**Edem3, alpha-1,2-Mannosidase, Rattus norvegicus**

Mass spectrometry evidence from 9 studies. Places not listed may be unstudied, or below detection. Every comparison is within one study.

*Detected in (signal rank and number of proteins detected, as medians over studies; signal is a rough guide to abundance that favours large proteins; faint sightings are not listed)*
R28 cells | no. 1600 of 4200 (1 study)
RCS cells | no. 1900 of 3400 (1 study)
cultured neuronal cells | no. 3000 of 6300 (1 study)
prostate | no. 2400 of 3900 (1 study)
bone marrow mesenchymal stromal cells | no. 3700 of 7300 (1 study)
primitive heart tube | no. 4000 of 7100 (1 study)
INS-1E cells | no. 4800 of 10000 (1 study)
heart primordium | no. 4400 of 7200 (1 study)
spinal cord | no. 4700 of 7100 (1 study)

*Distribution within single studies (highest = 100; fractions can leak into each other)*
fractions of INS-1E cells: membranes 100, whole 42, nucleus 28, cytoplasm 5

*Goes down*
membrane-enriched fraction of rat L6 myoblast cell line differentiated into myotubes | 7-day myotubes vs undifferentiated myoblasts | 1.4× (n=3)

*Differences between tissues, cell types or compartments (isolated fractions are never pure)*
Rattus norvegicus INS-1E cells | cytoplasm vs total lysate | 10× lower (n=3)
Rattus norvegicus INS-1E cells | membrane fraction vs total lysate | 1.9× higher (n=3)
Rattus norvegicus INS-1E cells | nucleus vs total lysate | 1.5× lower (n=3)